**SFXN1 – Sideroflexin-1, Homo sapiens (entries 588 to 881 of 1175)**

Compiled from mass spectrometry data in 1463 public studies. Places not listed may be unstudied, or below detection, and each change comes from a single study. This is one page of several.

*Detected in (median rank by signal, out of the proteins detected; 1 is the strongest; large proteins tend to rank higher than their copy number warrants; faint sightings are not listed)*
dorsal subventricular zone: no. 490 of 770 (1 study)
skin-derived mast cells: no. 1100 of 4100 (1 study)
skin fibroblasts: no. 1100 of 4100 (9 studies, middle half 680 to 1600)
BeWo b30 cells: no. 1100 of 4000 (1 study)
liver microtissues: no. 640 of 1300 (1 study)
786-O cells: no. 770 of 1900 (2 studies, 500 to 1000)
cardiac fibroblasts: no. 1000 of 3200 (2 studies, 990 to 1000)
MCF7-TR cells: no. 640 of 1300 (1 study)
urinary bladder: no. 990 of 3100 (2 studies, 410 to 1600)
A431/CCKBR cells: no. 1100 of 3500 (1 study)
HPDE cells: no. 900 of 2500 (1 study)
pluripotent stem cells: no. 1300 of 5600 (1 study)
KURAMOCHI cells: no. 1300 of 5100 (1 study)
colorectal adenoma: no. 1300 of 5200 (2 studies, 750 to 1800)
platelets: no. 1100 of 3500 (5 studies, 850 to 1100)
SU-DIPGXIII cells: no. 920 of 2600 (1 study)
NIH:OVCAR-3 cells: no. 1300 of 4900 (1 study)
neuroblastoma cells: no. 1100 of 3800 (1 study)
subplate: no. 520 of 830 (1 study)
heart: no. 1100 of 3500 (4 studies, 380 to 1200)
SK-HEP-1 cells: no. 1100 of 3600 (1 study)
RS4;11 cells: no. 1400 of 5800 (1 study)
exocrine pancreas: no. 1400 of 5800 (2 studies, 1100 to 1700)
Hep3B2.1-7 cells: no. 1500 of 6600 (1 study)
muscle-tendon tissue: no. 1000 of 3000 (1 study)
small intestine epithelium: no. 540 of 890 (1 study)
myospheres: no. 900 of 2500 (1 study)
olfactory neuroepithelial cells: no. 990 of 2900 (1 study)
kidney organoids: no. 1100 of 3800 (2 studies, 930 to 1300)
maternal-fetal contact region: no. 640 of 1200 (1 study)
monocyte-derived macrophages: no. 1400 of 5700 (7 studies, 550 to 2400)
HFFF-TERT fibroblasts (Homo sapiens with human cytomegalovirus): no. 1400 of 5800 (1 study)
NCI-H838 cells: no. 1000 of 3100 (1 study)
ECRF24 cells: no. 1100 of 3300 (1 study)
ovarian carcinoma: no. 1200 of 4400 (1 study)
Purkinje cells: no. 1100 of 3400 (1 study)
H1688 cells: no. 860 of 2200 (1 study)
Ewing sarcoma xenograft tumors (Homo sapiens with Mus musculus): no. 1400 of 5600 (1 study)
SNU-423 cells: no. 1500 of 6600 (1 study)
right atrial appendage: no. 1200 of 3900 (1 study)
epidermis: no. 850 of 2100 (2 studies, 840 to 860)
naive B cells: no. 1100 of 3300 (2 studies, 680 to 1500)
colon goblet cells: no. 1500 of 6800 (1 study)
kidney tubular epithelial cells: no. 1800 of 9200 (1 study)
pancreatic ductal adenocarcinoma xenograft (Homo sapiens with Mus musculus): no. 1000 of 2800 (1 study)
SNU-C5 cells: no. 1700 of 8000 (1 study)
melanoma: no. 1600 of 7300 (3 studies, 1600 to 3900)
A-498 cells: no. 1400 of 5300 (2 studies, 1200 to 1600)
bone marrow reticulocytes: no. 800 of 1700 (1 study)
subcutaneous adipose tissue: no. 1200 of 3900 (3 studies, 1200 to 1900)
embryo: no. 660 of 1200 (1 study)
esophagus: no. 1300 of 4600 (4 studies, 880 to 1800)
striatum: no. 560 of 840 (1 study)
NCM460 cells: no. 710 of 1300 (1 study)
iPSC-derived retinal pigment epithelium: no. 1700 of 7600 (1 study)
ascending colon: no. 930 of 2300 (1 study)
hematopoietic stem cells: no. 1200 of 3500 (1 study)
small airway: no. 1000 of 2600 (1 study)
ileum: no. 1200 of 3500 (1 study)
T2 cells: no. 1400 of 4700 (1 study)
LOUCY cells: no. 1200 of 3600 (1 study)
colorectal tumor: no. 1300 of 4000 (5 studies, 760 to 1600)
H9 embryonic stem cells: no. 1300 of 4600 (1 study)
medulla oblongata: no. 1100 of 2900 (1 study)
OSU-CLL cells: no. 580 of 840 (1 study)
duodenum: no. 770 of 1500 (1 study)
coronary artery endothelial cells: no. 1400 of 4700 (3 studies, 1300 to 1900)
peripheral blood leukocytes: no. 1300 of 4100 (1 study)
CD34+ bone marrow cells: no. 1300 of 4100 (1 study)
ACHN cells: no. 1200 of 3400 (1 study)
PEER cells: no. 1200 of 3400 (1 study)
hCMEC/D3 cells: no. 1500 of 5500 (2 studies, 860 to 2100)
HFF-1 cells (Homo sapiens with Monkeypox virus): no. 1100 of 3000 (1 study)
AsPC-1 cells: no. 1300 of 4000 (3 studies, 580 to 1500)
prostate: no. 1400 of 4700 (2 studies, 1100 to 1700)
blood: no. 1200 of 3400 (1 study)
CCRF-CEM cells: no. 1200 of 3600 (1 study)
MRC-5 cells: no. 1400 of 4700 (2 studies, 920 to 1900)
HPB-ALL cells: no. 1200 of 3200 (1 study)
stem cell-derived cerebral organoids: no. 1500 of 5600 (1 study)
internal thoracic artery endothelial cells: no. 1100 of 3000 (1 study)
transplanted colon organoids: no. 1400 of 4700 (1 study)
pelvis: no. 1500 of 5400 (1 study)
thoracic aorta: no. 1700 of 6800 (1 study)
adipose-derived stem cells: no. 1200 of 3100 (1 study)
iPSC-derived microglia: no. 1700 of 6500 (3 studies, 670 to 2100)
monocytes: no. 1100 of 2900 (4 studies, 660 to 1900)
2102Ep cells: no. 1200 of 3200 (1 study)
cerebellar white matter: no. 620 of 890 (1 study)
ARPE-19 cells: no. 1700 of 6600 (2 studies, 1600 to 1800)
iPSC-derived astrocytes (Homo sapiens with JC polyomavirus): no. 1800 of 7600 (1 study)
ALL-SIL cells: no. 1200 of 3300 (1 study)
cancer cell lines: no. 1800 of 6900 (2 studies, 1200 to 2300)
colon mucosa: no. 1300 of 3700 (4 studies, 1200 to 1600)
bone marrow leukemic blasts: no. 980 of 2200 (1 study)
GP2d cells: no. 1700 of 6200 (1 study)
SET-2 cells: no. 1600 of 5900 (1 study)
NLF cells: no. 1300 of 3600 (1 study)
podocytes: no. 1100 of 2700 (2 studies, 840 to 1400)
SK-OV-3 cells: no. 1400 of 4400 (4 studies, 950 to 2100)
tumor: no. 1700 of 6200 (1 study)
SCC13 cells: no. 1400 of 4400 (1 study)
Hs 766T cells: no. 1000 of 2400 (2 studies, 960 to 1100)
fibroblasts (Homo sapiens with Human betaherpesvirus 5): no. 1800 of 6900 (1 study)
pancreatic ductal adenocarcinoma cells: no. 810 of 1400 (1 study)
lung airway cells: no. 830 of 1500 (1 study)
TEX cells: no. 1800 of 6800 (1 study)
A549 cells (Homo sapiens with Simian adenovirus Y25 with Severe acute respiratory syndrome coronavirus 2): no. 1700 of 6400 (1 study)
dorsolateral prefrontal cortex: no. 1200 of 2800 (1 study)
pancreatic stroma: no. 1600 of 5300 (1 study)
breast: no. 1700 of 5900 (3 studies, 1200 to 2500)
THP-1 cells (Homo sapiens with Mycobacterium marinum): no. 1200 of 3100 (1 study)
dermal microvascular endothelial cells: no. 1800 of 6700 (2 studies, 1000 to 2500)
myoblasts (Homo sapiens with Zika virus): no. 1300 of 3300 (1 study)
distal colon: no. 870 of 1600 (1 study)
low-grade serous ovarian carcinoma cell lines: no. 1600 of 5500 (1 study)
WM-266-4 cells: no. 1100 of 2500 (1 study)
placenta: no. 990 of 2000 (2 studies, 970 to 1000)
colon organoids: no. 1300 of 3300 (3 studies, 690 to 1400)
Caki-1 cells: no. 1000 of 2200 (3 studies, 680 to 1300)
dermis: no. 1100 of 2500 (2 studies, 770 to 1500)
right ventricle myocardium: no. 1100 of 2600 (1 study)
BEAS-2B cells: no. 1600 of 5100 (2 studies, 1300 to 1900)
ovary: no. 1300 of 3600 (2 studies, 1000 to 1600)
skeletal muscle: no. 1400 of 4200 (5 studies, 1200 to 3200)
lung microvascular endothelial cells: no. 1500 of 4600 (1 study)
gingival crevicular fluid (Homo sapiens with microbial community): no. 1100 of 2500 (1 study)
proximal colon: no. 880 of 1600 (1 study)
PL-21 cells: no. 1700 of 5700 (1 study)
myocardium: no. 1200 of 2800 (1 study)
HaCaT cells (Homo sapiens with Human alphaherpesvirus 1): no. 1700 of 5800 (1 study)
RPTEC/TERT1 cells: no. 1300 of 3300 (2 studies, 1200 to 1400)
myoblasts: no. 1300 of 3400 (1 study)
H1975 cells: no. 1300 of 3000 (1 study)
endometrial stromal cells: no. 820 of 1300 (1 study)
gastric tumor tissue immune cells: no. 920 of 1600 (1 study)
RC-K8 cells: no. 2000 of 7800 (1 study)
pancreatic tumor stroma: no. 1000 of 1900 (1 study)
choroid plexus organoids: no. 1800 of 6300 (1 study)
meibomian gland carcinoma cells: no. 1400 of 3800 (1 study)
RT-112 cells: no. 1200 of 2600 (2 studies, 720 to 1600)
melanoma tumor: no. 1200 of 2700 (1 study)
synovial membrane: no. 1900 of 7000 (1 study)
honeycomb cyst airway: no. 1400 of 3500 (1 study)
BT-474 cells: no. 1700 of 5600 (3 studies, 830 to 3200)
NT2-D1 cells: no. 1600 of 4800 (1 study)
UT-7 cells: no. 1800 of 5900 (1 study)
RD cells (Homo sapiens with Enterovirus A71): no. 1200 of 2600 (1 study)
neutrophils: no. 1300 of 3200 (3 studies, 1200 to 1400)
intermediate monocytes: no. 1500 of 4100 (1 study)
MRC-5 cells (Homo sapiens with Simian adenovirus Y25 with Severe acute respiratory syndrome coronavirus 2): no. 1800 of 5900 (1 study)
RCC4 cells: no. 1900 of 6300 (1 study)
lung: no. 1600 of 4700 (7 studies, 660 to 2200)
cancer-associated fibroblasts: no. 2000 of 6700 (2 studies, 1900 to 2000)
blood platelets: no. 1400 of 3200 (3 studies, 920 to 2200)
MDA-MB-436 cells: no. 980 of 1600 (1 study)
vertebra bone marrow: no. 1800 of 5400 (1 study)
MDA-MB-231-LM2 cells: no. 1800 of 5600 (1 study)
OCI cells: no. 1300 of 2900 (1 study)
JSQ-3 cells: no. 1400 of 3300 (1 study)
CHME3 cells: no. 1500 of 3800 (1 study)
SW1710 cells: no. 1300 of 2500 (1 study)
HK-2 cells: no. 1700 of 4600 (2 studies, 1400 to 2000)
low-density neutrophils: no. 1400 of 3200 (1 study)
SUIT-2.028 cells: no. 1000 of 1700 (1 study)
alveolar type 2 epithelial cells: no. 1300 of 2600 (1 study)
ovarian clear cell carcinoma cells: no. 2000 of 6100 (1 study)
BJ-5ta cells: no. 2000 of 6400 (1 study)
visceral adipose tissue: no. 1200 of 2400 (2 studies, 1100 to 1400)
THP-1 macrophages (Homo sapiens with Vaccinia virus): no. 2200 of 7200 (1 study)
pleura: no. 1900 of 5500 (1 study)
NB4 cells: no. 1800 of 4900 (2 studies, 1500 to 2100)
fibroblasts (Homo sapiens with human cytomegalovirus): no. 2100 of 6600 (1 study)
left atrial appendage: no. 1200 of 2200 (1 study)
thyroid: no. 1200 of 2200 (1 study)
epithelium overlying fibroblastic foci: no. 1300 of 2500 (1 study)
LM2 cells: no. 2300 of 7400 (1 study)
fibroblasts (Homo sapiens with Murine respirovirus): no. 2300 of 7300 (1 study)
esophageal epithelium: no. 1300 of 2500 (1 study)
HFF cells infected with parasites (Toxoplasma gondii with Homo sapiens): no. 1700 of 4000 (1 study)
air-liquid interface bronchial epithelial cultures (Homo sapiens with Rhinovirus C): no. 1200 of 1900 (1 study)
mesangial cells: no. 2200 of 6800 (1 study)
foreskin fibroblasts: no. 1500 of 3000 (3 studies, 1100 to 1900)
PC-3 and PC-3M cells: no. 1400 of 2600 (1 study)
BxPC-3 cells: no. 1500 of 2900 (2 studies, 770 to 2200)
MFM223 and MDA-MB-231 cells: no. 2300 of 6900 (1 study)
skull: no. 2000 of 5100 (1 study)
low-grade serous ovarian cancer cells: no. 1600 of 3400 (1 study)
NCI-H1568 cells: no. 2400 of 7200 (1 study)
HMEC-1 cells: no. 1600 of 3300 (1 study)
HCCLM3 cells: no. 2100 of 5800 (1 study)
myotubes: no. 1400 of 2500 (3 studies, 720 to 1400)
SGBS preadipocytes: no. 1400 of 2600 (1 study)
colon cancer cells: no. 2200 of 6100 (1 study)
oral squamous cell carcinoma: no. 1900 of 4600 (1 study)
endometrium: no. 1800 of 4000 (1 study)
skull bone marrow: no. 1900 of 4300 (1 study)
HFFF2 cells (Homo sapiens with Human betaherpesvirus 5): no. 2400 of 6800 (1 study)
WI-38 cells: no. 1500 of 2500 (1 study)
skeletal muscle fibers: no. 1300 of 2100 (2 studies, 1100 to 1600)
SQ20B cells: no. 1700 of 3200 (1 study)
amnion: no. 1400 of 2100 (1 study)
CHP-212 cells: no. 1300 of 1900 (1 study)
AC16 cells (Homo sapiens with Severe acute respiratory syndrome coronavirus 2): no. 2000 of 4400 (1 study)
urothelial cells (Homo sapiens with BK polyomavirus): no. 2600 of 7500 (1 study)
exocrine pancreas parenchyma: no. 1500 of 2500 (1 study)
skin: no. 1900 of 3800 (6 studies, 1100 to 2100)
HFFF-TERT fibroblasts: no. 2500 of 6900 (2 studies, 2200 to 2900)
mitral valve: no. 1700 of 3000 (1 study)
urothelial cells: no. 2700 of 7500 (1 study)
intestine: no. 1600 of 2600 (1 study)
cartilage chondrocytes: no. 1700 of 3100 (1 study)
HFFF-TERT fibroblasts (Homo sapiens with Vaccinia virus): no. 2600 of 6900 (2 studies, 2400 to 2800)
aortic valve: no. 1900 of 3800 (1 study)
pheochromocytoma cells: no. 1900 of 3600 (1 study)
SW1990 cells: no. 2700 of 7000 (1 study)
NCH82 cells: no. 1700 of 2600 (1 study)
HFFF-TERT fibroblasts (Homo sapiens with Human betaherpesvirus 5): no. 2700 of 7000 (2 studies, 2400 to 3000)
BJ fibroblasts: no. 1600 of 2500 (1 study)
adipose tissue mast cells: no. 1800 of 3000 (1 study)
sputum: no. 1700 of 2600 (1 study)
K029A cells: no. 2700 of 6600 (1 study)
colon submucosa/wall: no. 1800 of 3000 (1 study)
olfactory mucosa: no. 1900 of 3300 (1 study)
Hs 578T cells: no. 2500 of 5600 (2 studies, 1300 to 3800)
circulating osteoprogenitor cells: no. 1800 of 2900 (1 study)
metastatic pancreatic ductal adenocarcinoma tumor: no. 2900 of 7000 (1 study)
vertebra: no. 2600 of 5700 (1 study)
SCC61 cells: no. 2100 of 3300 (1 study)
renal proximal tubular epithelial cells: no. 3200 of 7500 (1 study)
HFFF2 cells: no. 3000 of 6700 (1 study)
renal proximal tubular epithelial cells (Homo sapiens with BK polyomavirus): no. 3200 of 7500 (1 study)
stratum corneum: no. 2300 of 3500 (1 study)
lymphoma cell lines: no. 3900 of 9100 (1 study)
epidermis of skin equivalent: no. 2500 of 3700 (1 study)
COR-L24 cells: no. 3900 of 8500 (1 study)
naive pluripotent stem cells: no. 2800 of 4300 (1 study)
monocyte-derived mature dendritic cells: no. 2700 of 3900 (1 study)
trophectoderm-like cells: no. 4000 of 8600 (1 study)
monocyte-derived mature dendritic cells (Homo sapiens with Human alphaherpesvirus 1): no. 2700 of 3900 (1 study)
sperm: no. 3100 of 5000 (3 studies, 2900 to 3200)
MEL202 R625G-DEG cells: no. 3800 of 7900 (1 study)
dental pulp stem cells: no. 2900 of 4400 (1 study)
carotid atherosclerotic plaque: no. 2900 of 4400 (1 study)
cultured breast cell line: no. 3800 of 6900 (1 study)
TIG-3 cells: no. 3800 of 6700 (1 study)

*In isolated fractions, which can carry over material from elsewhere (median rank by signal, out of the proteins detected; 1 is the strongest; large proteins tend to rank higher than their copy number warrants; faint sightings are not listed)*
HCT116 cells, mitochondria: no. 25 of 1900 (2 studies, 22 to 28)
NCI-H358 tumoroids, extracellular matrix extract: no. 37 of 2500 (1 study)
MDA-MB-231 cells, mitochondria: no. 38 of 2100 (1 study)
HEK293T cells, mitochondria: no. 46 of 2800 (3 studies, 25 to 49)
MCF-12F cells, mitochondria: no. 43 of 2100 (1 study)
substantia nigra, synaptosomes: no. 39 of 1100 (1 study)
SHEP21N cells, membranes: no. 80 of 3200 (1 study)
K562 cells, mitochondria: no. 82 of 3100 (1 study)
SH-SY5Y cells, mitochondria: no. 82 of 3000 (1 study)
HEK293F cells, microsomes: no. 90 of 3500 (1 study)
MCF7 cells, membrane and organelle fraction: no. 73 of 1800 (1 study)
U2OS cells, mitochondria-enriched membranes: no. 110 of 3900 (1 study)
HEK293 cells, mitochondria: no. 93 of 2900 (7 studies, 48 to 130)
myeloma cell lines, cell surface: no. 52 of 850 (1 study)
lung adenocarcinoma cell lines, membranes: no. 84 of 2200 (1 study)
SH-SY5Y cells, extracellular neuromelanin-like granules: no. 82 of 1900 (1 study)
induced pluripotent stem cells, mitochondria-enriched membranes: no. 110 of 3300 (1 study)
glioblastoma cells, mitochondria-associated membranes: no. 170 of 7500 (1 study)
K562 cells, mitochondria insoluble fraction: no. 100 of 2700 (1 study)
SK-N-BE(2)-C cells, plasma membrane: no. 140 of 4900 (1 study)
Caco-2 cells, membranes: no. 100 of 2600 (1 study)
U2OS cells, mitochondrial membranes: no. 120 of 3600 (1 study)
SK-N-AS cells, plasma membrane: no. 140 of 4400 (1 study)
NCI-H358 cells in decellularized lung scaffold, extracellular matrix extract (Homo sapiens with Rattus norvegicus): no. 130 of 3000 (1 study)
umbilical vein endothelial cells, mitochondria: no. 120 of 2900 (1 study)
Kelly cells, plasma membrane: no. 140 of 3400 (1 study)
AMO-1 cells, cell surface: no. 120 of 2600 (3 studies, 96 to 170)
U2OS cells, mitochondria: no. 110 of 2100 (1 study)
T47D cells, mitochondria: no. 120 of 2100 (1 study)
HEK293 cells, exported nanoparticle-condensate complexes: no. 130 of 2500 (1 study)
HAP1 cells, mitochondria: no. 140 of 2700 (1 study)
glomerulus, cellular fraction: no. 130 of 2300 (1 study)
IMR-5 cells, plasma membrane: no. 190 of 4500 (1 study)
neuroblastoma xenograft, plasma membrane: no. 180 of 4300 (1 study)
umbilical vein endothelial cells, mitochondria (Homo sapiens with Acinetobacter baumannii): no. 150 of 2600 (1 study)
kidney tubulointerstitium, cellular fraction: no. 130 of 2000 (1 study)
SH-SY5Y cells, plasma membrane: no. 200 of 4600 (1 study)
fetal cortex cerebroids, insoluble extracellular matrix fraction: no. 160 of 2500 (1 study)
LAPC-4 cells, extracellular vesicles: no. 280 of 5600 (1 study)
IMR-90 cells, soluble fraction: no. 320 of 7100 (1 study)
PNT2 cells, membranes: no. 210 of 3000 (1 study)
trophectoderm stem cells, nanovesicles: no. 180 of 2100 (1 study)
kidney organoids, cellular fraction: no. 260 of 4100 (1 study)
RPMI 8226 cells, cell surface: no. 220 of 2900 (2 studies, 160 to 270)
HCT116 cells, membranes: no. 230 of 3100 (2 studies, 80 to 380)
rhabdomyosarcoma cells, membranes: no. 280 of 4500 (1 study)
liver, microsomes: no. 270 of 3800 (1 study)
angular gyrus, Sarkosyl-soluble fraction: no. 280 of 4000 (1 study)